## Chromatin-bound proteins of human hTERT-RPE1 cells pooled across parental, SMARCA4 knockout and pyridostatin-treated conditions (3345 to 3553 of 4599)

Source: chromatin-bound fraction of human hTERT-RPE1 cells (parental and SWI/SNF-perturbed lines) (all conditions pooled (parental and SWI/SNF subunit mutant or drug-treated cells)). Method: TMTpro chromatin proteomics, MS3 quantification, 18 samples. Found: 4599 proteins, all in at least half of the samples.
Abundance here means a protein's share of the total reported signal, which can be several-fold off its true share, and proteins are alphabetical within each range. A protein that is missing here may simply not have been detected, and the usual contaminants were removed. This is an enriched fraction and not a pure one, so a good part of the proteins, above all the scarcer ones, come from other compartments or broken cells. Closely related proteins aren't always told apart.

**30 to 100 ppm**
symbol,usual_location
ACO1,cytoplasm and cytosol
ACP1,cytoplasm
ACTR10,cytoplasm and cytoskeleton
ADAM10,cell membrane and Golgi
ADAM15,endomembrane system and cell junction
ADD2,cytoplasm and cytoskeleton
ADSS2,cytoplasm and mitochondrion
AGPAT5,endoplasmic reticulum and nucleus
AKT1,cytoplasm and nucleus
ALDH6A1,mitochondrion
ALDH9A1,cytoplasm and cytosol
ALG12,endoplasmic reticulum
ANP32A,nucleus and cytoplasm
ARHGAP22,cytoplasm and nucleus
ARHGEF1,cytoplasm and membrane
ARMC1,cytoplasm and mitochondrion
ASCC1,nucleus
ASF1A,nucleus and chromosome
ATP1A3,cell membrane
ATP9A,early endosome membrane and recycling endosome membrane
BBX,nucleus
BIRC5,cytoplasm and nucleus
BMAL1,nucleus and cytoplasm
BZW2,cytoplasm
CAMSAP2,cytoplasm and cytoskeleton
CBLL1,nucleus and nucleoplasm
CCDC71L,
CCDC77,
CCN2,secreted and extracellular space
CCNH,nucleus
CDC20,cytoplasm and cytoskeleton
CDC42BPA,cytoplasm and cell projection
CENPO,nucleus and chromosome
CEPT1,endoplasmic reticulum and nucleus
CGNL1,cell junction and tight junction
CHD7,nucleus and nucleolus
CLPTM1L,endoplasmic reticulum
CNTROB,cytoplasm and cytoskeleton
COL4A2,secreted and extracellular space
CORO1B,cytoplasm and cytoskeleton
COX7A2L,mitochondrion
CPNE1,nucleus and cytoplasm
CRTAP,secreted and extracellular space
CTDNEP1,endoplasmic reticulum and nucleus
CXXC5,nucleus and cytoplasm
CYBC1,endoplasmic reticulum
DBT,mitochondrion
DCAF7,cytoplasm and nucleus
DCUN1D1,nucleus and cytoplasm
DECR2,peroxisome
DOK1,cytoplasm and nucleus
ECE1,cell membrane
EEPD1,
ELP3,cytoplasm and nucleus
EMB,cell membrane and synapse
ENAH,cytoplasm and cytoskeleton
EZH1,nucleus
FAHD1,mitochondrion and cytoplasm
FAM204A,
FHIP2A,
FNBP1,cytoplasm and cytoskeleton
GABPA,nucleus
GATD3B,
GDAP1,mitochondrion and cytoplasm
GLRX3,cytoplasm and cytosol
GPAA1,endoplasmic reticulum
GSDME,cell membrane and cytoplasm
GTF2F1,nucleus
GTF2H3,nucleus
HGSNAT,lysosome
HLA-E,cell membrane and Golgi
HMGN5,nucleus
HTRA2,mitochondrion and endoplasmic reticulum
ICE2,nucleus
IDH1,cytoplasm and cytosol
INIP,nucleus
IPO9,cytoplasm and nucleus
ITGB5,cell membrane
KCTD10,nucleus
KIAA1549L,membrane
KIF3A,cytoplasm and cytoskeleton
KNSTRN,nucleus and chromosome
LRRC1,cytoplasm and membrane
LRRC8C,cell membrane and endoplasmic reticulum
LSM1,cytoplasm and p-body
LSM4,nucleus
MAN1B1,endoplasmic reticulum
MAPKAP1,cell membrane and endoplasmic reticulum
MAPKBP1,cytoplasm and nucleus
MARCHF5,mitochondrion and endoplasmic reticulum
MAZ,nucleus
MBD4,nucleus
MCCC1,mitochondrion
MED25,nucleus
MED28,nucleus and cytoplasm
MED7,nucleus
MEF2A,nucleus
METTL9,endoplasmic reticulum and mitochondrion
MFSD5,cell membrane
MMS19,nucleus and cytoplasm
MRPL21,mitochondrion
MRPS24,mitochondrion
MT1H,
MTERF3,mitochondrion
MTFP1,mitochondrion
MTOR,lysosome and endoplasmic reticulum
MTPN,cytoplasm and nucleus
NAP1L4,nucleus and cytoplasm
NAXD,mitochondrion
NEDD1,cytoplasm and cytoskeleton
NHSL3,
NME2,cytoplasm and cell projection
NR2C1,nucleus and pml body
NTHL1,nucleus and mitochondrion
NUBP2,nucleus and cytoplasm
ODR4,membrane
OS9,endoplasmic reticulum
OTUD4,cytoplasm and nucleus
PAG1,cell membrane
PDCD2L,
PDCD6,endoplasmic reticulum and cytoplasmic vesicle
PFDN1,
PHAX,nucleus and nucleoplasm
PIP4P2,late endosome membrane and lysosome
PITPNA,cytoplasm and nucleus
PNISR,nucleus
POU2F1,nucleus
PPP3CA,cytoplasm and cell membrane
PRPSAP1,
PSAT1,
PSMA1,cytoplasm and nucleus
PSMA5,cytoplasm and nucleus
PSMD9,
QSOX1,Golgi and secreted
RAB33B,Golgi and preautophagosomal structure membrane
RC3H2,cytoplasm and p-body
RCOR3,nucleus
RDH13,mitochondrion
ROCK2,cytoplasm and cell membrane
RPA2,nucleus and pml body
RPL36A,cytoplasm
RTCA,nucleus and nucleoplasm
RXRA,nucleus and cytoplasm
SART3,nucleus and nucleoplasm
SENP6,nucleus
SFXN4,mitochondrion
SH3GL1,cytoplasm and early endosome membrane
SLC25A46,mitochondrion
SLC38A1,cell membrane
SLC39A7,endoplasmic reticulum and Golgi
SLC6A6,cell membrane
SLC7A1,cell membrane
SLF1,nucleus and cytoplasm
SMAD4,cytoplasm and nucleus
SMG6,nucleus and nucleolus
SMIM20,mitochondrion and secreted
SPARC,secreted and extracellular space
SPC24,nucleus and chromosome
SS18,nucleus
STAT6,cytoplasm and nucleus
STIM1,cell membrane and endoplasmic reticulum
STX18,endoplasmic reticulum and Golgi
STX2,membrane
SURF1,mitochondrion
SURF4,endoplasmic reticulum and Golgi
SYDE1,
SYNM,cytoplasm and cytoskeleton
TADA2A,nucleus and chromosome
TDRD3,cytoplasm and nucleus
TEAD1,nucleus
TFDP1,nucleus and cytoplasm
TIMM44,mitochondrion
TIMM9,mitochondrion
TMEM106B,late endosome membrane and lysosome
TMEM11,mitochondrion
TMEM120B,nucleus
TMEM131,membrane
TMEM185B,membrane
TRMT112,nucleus and nucleoplasm
TTN,cytoplasm and nucleus
TULP3,nucleus and cell membrane
TUT7,cytoplasm
TWF1,cytoplasm and cytoskeleton
UBE2M,
UBQLN4,nucleus and cytoplasm
UMAD1,
UQCC2,mitochondrion
USF1,nucleus
VPS29,cytoplasm and membrane
VPS45,Golgi and endosome membrane
VPS4A,late endosome membrane and midbody
VPS52,Golgi and endosome membrane
WDR83,cytoplasm and lysosome
XPA,nucleus
XRCC4,nucleus and chromosome
XXYLT1,endoplasmic reticulum
YEATS4,nucleus
ZC2HC1A,
ZC3HC1,nucleus
ZCCHC24,
ZDHHC20,Golgi and cell membrane
ZFHX3,nucleus and cytoplasm
ZFP36L2,nucleus and cytoplasm
ZKSCAN2,nucleus
ZNF281,nucleus
ZNF385A,cytoplasm and nucleus
ZNF770,nucleus
ZNF845,nucleus
ZW10,cytoplasm and endoplasmic reticulum